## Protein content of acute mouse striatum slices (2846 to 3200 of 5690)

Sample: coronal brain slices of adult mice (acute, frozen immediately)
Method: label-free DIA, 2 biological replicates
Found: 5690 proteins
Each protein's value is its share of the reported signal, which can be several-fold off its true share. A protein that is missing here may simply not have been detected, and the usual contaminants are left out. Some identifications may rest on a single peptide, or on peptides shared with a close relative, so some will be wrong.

2846. Ide | 31 ppm
2847. Emc8 | 31 ppm
2848. Prpf8 | 31 ppm
2849. Bckdhb | 31 ppm
2850. Mrtfa | 31 ppm
2851. Ntng1 | 31 ppm
2852. Trappc4 | 31 ppm
2853. Tjp2 | 31 ppm
2854. Wnk2 | 31 ppm
2855. Bbs2 | 31 ppm
2856. Ddx19a | 31 ppm
2857. Plxnb1 | 31 ppm
2858. Arpc1b | 31 ppm
2859. Bub3 | 31 ppm
2860. Stt3b | 31 ppm
2861. Csnk1e | 31 ppm
2862. Cmbl | 31 ppm
2863. Serpine2 | 31 ppm
2864. Ptgds | 31 ppm
2865. Mrps28 | 31 ppm
2866. Emc2 | 30 ppm
2867. Ppm1g | 30 ppm
2868. Lman2l | 30 ppm
2869. Vkorc1l1 | 30 ppm
2870. Lamp1 | 30 ppm
2871. Kcnip2 | 30 ppm
2872. Mtmr1 | 30 ppm
2873. Arfgap2 | 30 ppm
2874. Pfas | 30 ppm
2875. Gga3 | 30 ppm
2876. Snrpf | 30 ppm
2877. Rab31 | 30 ppm
2878. Mydgf | 30 ppm
2879. Thsd7a | 30 ppm
2880. Elp1 | 30 ppm
2881. Pick1 | 30 ppm
2882. Pik3r4 | 30 ppm
2883. Srsf6 | 30 ppm
2884. Arhgap26 | 30 ppm
2885. Kcnq2 | 30 ppm
2886. Bax | 30 ppm
2887. Adcyap1r1 | 30 ppm
2888. Cacnb1 | 30 ppm
2889. Bcl2l2 | 30 ppm
2890. Nop58 | 30 ppm
2891. Snx33 | 30 ppm
2892. Sec61g | 30 ppm
2893. Fkbp1b | 30 ppm
2894. Lrrc40 | 30 ppm
2895. Mcee | 30 ppm
2896. Diras1 | 30 ppm
2897. Mrps22 | 30 ppm
2898. Ppp4r4 | 30 ppm
2899. Clmn | 30 ppm
2900. Abraxas2 | 30 ppm
2901. Pnpt1 | 30 ppm
2902. Tdrkh | 30 ppm
2903. Abcf2 | 30 ppm
2904. Setdb1 | 30 ppm
2905. Preb | 30 ppm
2906. Grm7 | 30 ppm
2907. Lypla1 | 30 ppm
2908. Ptpn23 | 30 ppm
2909. Ak5 | 30 ppm
2910. Sarm1 | 30 ppm
2911. Acss1 | 30 ppm
2912. Numb | 30 ppm
2913. Nat14 | 30 ppm
2914. Gmpr2 | 30 ppm
2915. Ago3 | 29 ppm
2916. Mrpl58 | 29 ppm
2917. Vps25 | 29 ppm
2918. Cul4a | 29 ppm
2919. Uba6 | 29 ppm
2920. Hdac11 | 29 ppm
2921. Gnpda1 | 29 ppm
2922. Letmd1 | 29 ppm
2923. Ccar1 | 29 ppm
2924. Trappc12 | 29 ppm
2925. Igbp1 | 29 ppm
2926. Bcam | 29 ppm
2927. Ptpre | 29 ppm
2928. Pitrm1 | 29 ppm
2929. Supv3l1 | 29 ppm
2930. Cpne7 | 29 ppm
2931. Trim32 | 29 ppm
2932. Tcerg1 | 29 ppm
2933. Tmem160 | 29 ppm
2934. Dhrs7 | 29 ppm
2935. Galk1 | 29 ppm
2936. Nploc4 | 29 ppm
2937. Copg2 | 29 ppm
2938. Arhgap35 | 29 ppm
2939. Stx16 | 29 ppm
2940. Lzts3 | 29 ppm
2941. Ncoa7 | 29 ppm
2942. Ccdc85b | 29 ppm
2943. Tpbg | 29 ppm
2944. Col4a1 | 29 ppm
2945. Rgs14 | 29 ppm
2946. Trappc2 | 29 ppm
2947. Atp13a1 | 29 ppm
2948. Sco1 | 29 ppm
2949. Lztfl1 | 29 ppm
2950. Ppp1r12c | 29 ppm
2951. Actl6b | 29 ppm
2952. Arfgef3 | 29 ppm
2953. Psmf1 | 29 ppm
2954. Lrrc8a | 29 ppm
2955. Gnb3 | 29 ppm
2956. Magoh | 29 ppm
2957. Brcc3 | 29 ppm
2958. Tanc2 | 29 ppm
2959. Ube3c | 29 ppm
2960. Vac14 | 28 ppm
2961. Xkr4 | 28 ppm
2962. Shmt2 | 28 ppm
2963. Babam1 | 28 ppm
2964. Zfr | 28 ppm
2965. Cmc1 | 28 ppm
2966. Sbds | 28 ppm
2967. Ctsl | 28 ppm
2968. Dhrs7b | 28 ppm
2969. Cpt1c | 28 ppm
2970. Dis3l2 | 28 ppm
2971. Rhot2 | 28 ppm
2972. Elavl2 | 28 ppm
2973. Bri3bp | 28 ppm
2974. Ica1 | 28 ppm
2975. Gmppa | 28 ppm
2976. Pomgnt2 | 28 ppm
2977. Fxn | 28 ppm
2978. Prune2 | 28 ppm
2979. Msrb2 | 28 ppm
2980. Mtres1 | 28 ppm
2981. Usp46 | 28 ppm
2982. Hspa14 | 28 ppm
2983. Gsdme | 28 ppm
2984. Adgrb3 | 28 ppm
2985. Cpne2 | 28 ppm
2986. Acot2 | 28 ppm
2987. Vipas39 | 28 ppm
2988. Cpsf7 | 28 ppm
2989. Atg7 | 28 ppm
2990. Ly6c1 | 28 ppm
2991. Ipo4 | 28 ppm
2992. Ephb1 | 28 ppm
2993. Kifap3 | 28 ppm
2994. Nwd2 | 28 ppm
2995. Luc7l2 | 28 ppm
2996. Rit2 | 28 ppm
2997. Prodh | 28 ppm
2998. Cdk5rap3 | 28 ppm
2999. Lamp2 | 28 ppm
3000. Tmem205 | 28 ppm
3001. Rbfox1 | 28 ppm
3002. Myo1b | 27 ppm
3003. Eif4g3 | 27 ppm
3004. Emc7 | 27 ppm
3005. Tinagl1 | 27 ppm
3006. Ssr4 | 27 ppm
3007. Dcakd | 27 ppm
3008. Sart3 | 27 ppm
3009. Chga | 27 ppm
3010. Bnip3 | 27 ppm
3011. Prpsap1 | 27 ppm
3012. Tbce | 27 ppm
3013. Npc2 | 27 ppm
3014. Cdk16 | 27 ppm
3015. Arih1 | 27 ppm
3016. Itch | 27 ppm
3017. Scn8a | 27 ppm
3018. Sema7a | 27 ppm
3019. Ncoa5 | 27 ppm
3020. Ppp1r11 | 27 ppm
3021. Lars2 | 27 ppm
3022. Lsm7 | 27 ppm
3023. Sf3b6 | 27 ppm
3024. Golt1b | 27 ppm
3025. Chtop | 27 ppm
3026. Dcun1d2 | 27 ppm
3027. Pacs2 | 27 ppm
3028. Uap1l1 | 27 ppm
3029. Cav1 | 27 ppm
3030. Oxa1l | 27 ppm
3031. Mesd | 27 ppm
3032. Sf3b5 | 27 ppm
3033. Gprc5b | 27 ppm
3034. Eps15 | 27 ppm
3035. Arf2 | 27 ppm
3036. Slc22a23 | 27 ppm
3037. Ncstn | 27 ppm
3038. Marchf5 | 27 ppm
3039. Gabrg2 | 27 ppm
3040. Coq8a | 27 ppm
3041. Trp53i11 | 27 ppm
3042. Fam120c | 27 ppm
3043. Endog | 27 ppm
3044. Hax1 | 27 ppm
3045. Sdc3 | 27 ppm
3046. Aifm3 | 27 ppm
3047. Mcrip1 | 27 ppm
3048. Spg7 | 27 ppm
3049. Cox17 | 27 ppm
3050. Trpv2 | 26 ppm
3051. Dnal1 | 26 ppm
3052. Pabpn1 | 26 ppm
3053. Lhfpl4 | 26 ppm
3054. Mrpl45 | 26 ppm
3055. Commd2 | 26 ppm
3056. Romo1 | 26 ppm
3057. Neo1 | 26 ppm
3058. Rcc1 | 26 ppm
3059. Ttll12 | 26 ppm
3060. Snrpb2 | 26 ppm
3061. Abhd11 | 26 ppm
3062. Mrpl43 | 26 ppm
3063. Cdc42se2 | 26 ppm
3064. Litaf | 26 ppm
3065. Nudcd2 | 26 ppm
3066. Nmt2 | 26 ppm
3067. Gal | 26 ppm
3068. Wdfy3 | 26 ppm
3069. Prkcq | 26 ppm
3070. Lsm8 | 26 ppm
3071. Psme2 | 26 ppm
3072. Iqsec3 | 26 ppm
3073. Itgav | 26 ppm
3074. Lysmd1 | 26 ppm
3075. Cnn1 | 26 ppm
3076. Tagln | 26 ppm
3077. Tigar | 26 ppm
3078. Cd59a | 26 ppm
3079. Pgam5 | 26 ppm
3080. Nlrx1 | 26 ppm
3081. C8a | 26 ppm
3082. Slirp | 26 ppm
3083. Uqcc1 | 26 ppm
3084. Triap1 | 26 ppm
3085. Tsc2 | 26 ppm
3086. Ankmy2 | 26 ppm
3087. Aspscr1 | 26 ppm
3088. Tpr | 26 ppm
3089. Znrd2 | 26 ppm
3090. Pik3c3 | 26 ppm
3091. Cops7b | 26 ppm
3092. Scg3 | 26 ppm
3093. Cpox | 26 ppm
3094. Mindy1 | 26 ppm
3095. Pank4 | 26 ppm
3096. Edc4 | 26 ppm
3097. Spock2 | 25 ppm
3098. Ecpas | 25 ppm
3099. Brinp1 | 25 ppm
3100. Armc8 | 25 ppm
3101. Cacnb2 | 25 ppm
3102. Rims2 | 25 ppm
3103. Olfm2 | 25 ppm
3104. Gnpda2 | 25 ppm
3105. Kazn | 25 ppm
3106. Pcsk2 | 25 ppm
3107. Ppp6r1 | 25 ppm
3108. Zranb2 | 25 ppm
3109. Cmc4 | 25 ppm
3110. Nsmf | 25 ppm
3111. Slc12a7 | 25 ppm
3112. Atat1 | 25 ppm
3113. Mrpl37 | 25 ppm
3114. Man2c1 | 25 ppm
3115. Cpm | 25 ppm
3116. Fsd1l | 25 ppm
3117. Ppp1r12b | 25 ppm
3118. Rab11fip2 | 25 ppm
3119. Anxa11 | 25 ppm
3120. Nrip2 | 25 ppm
3121. Mast3 | 25 ppm
3122. Msi2 | 25 ppm
3123. Pip4p1 | 25 ppm
3124. Strip2 | 25 ppm
3125. Fmnl2 | 25 ppm
3126. Cpne3 | 25 ppm
3127. Cryzl1 | 25 ppm
3128. Arl6 | 25 ppm
3129. Gpcpd1 | 25 ppm
3130. Cfdp1 | 25 ppm
3131. Npl | 25 ppm
3132. Fam114a2 | 25 ppm
3133. Mmgt1 | 25 ppm
3134. Cdkl5 | 25 ppm
3135. Slc20a2 | 25 ppm
3136. Cdc5l | 25 ppm
3137. Magi1 | 25 ppm
3138. Yars2 | 25 ppm
3139. Mcat | 25 ppm
3140. Spcs2 | 25 ppm
3141. Slc7a10 | 25 ppm
3142. Dnlz | 25 ppm
3143. Mrpl17 | 25 ppm
3144. Pnoc | 25 ppm
3145. Tmed2 | 25 ppm
3146. Tbrg4 | 25 ppm
3147. Nrdc | 25 ppm
3148. Mrps27 | 25 ppm
3149. Top1 | 25 ppm
3150. Sacs | 24 ppm
3151. Cstf2 | 24 ppm
3152. Osbpl10 | 24 ppm
3153. Tial1 | 24 ppm
3154. Ace | 24 ppm
3155. Herc4 | 24 ppm
3156. Naa10 | 24 ppm
3157. Hmgb2 | 24 ppm
3158. Dagla | 24 ppm
3159. Tmed4 | 24 ppm
3160. Chmp7 | 24 ppm
3161. Lgi2 | 24 ppm
3162. Rae1 | 24 ppm
3163. Eif4ebp2 | 24 ppm
3164. Srp68 | 24 ppm
3165. Rfk | 24 ppm
3166. Rftn2 | 24 ppm
3167. Mrps16 | 24 ppm
3168. Snapin | 24 ppm
3169. Dlgap1 | 24 ppm
3170. Plekha6 | 24 ppm
3171. Ppp1r13b | 24 ppm
3172. Smarcad1 | 24 ppm
3173. Evl | 24 ppm
3174. Tia1 | 24 ppm
3175. Lrrc4b | 24 ppm
3176. Hdgfl2 | 24 ppm
3177. Rab33a | 24 ppm
3178. Numa1 | 24 ppm
3179. Cbx1 | 24 ppm
3180. Epb41 | 24 ppm
3181. Slc39a6 | 24 ppm
3182. Ankfy1 | 24 ppm
3183. Rasa3 | 24 ppm
3184. Mob2 | 24 ppm
3185. Atl3 | 24 ppm
3186. Cnst | 24 ppm
3187. Ank1 | 24 ppm
3188. Lsm12 | 24 ppm
3189. Gtf2i | 24 ppm
3190. Tp53bp1 | 24 ppm
3191. Folh1 | 24 ppm
3192. Mtss2 | 24 ppm
3193. Cntn3 | 24 ppm
3194. Gng11 | 24 ppm
3195. Rasgrf1 | 24 ppm
3196. Ago2 | 24 ppm
3197. Zmpste24 | 24 ppm
3198. Hypk | 24 ppm
3199. Lpgat1 | 24 ppm
3200. Oxsm | 24 ppm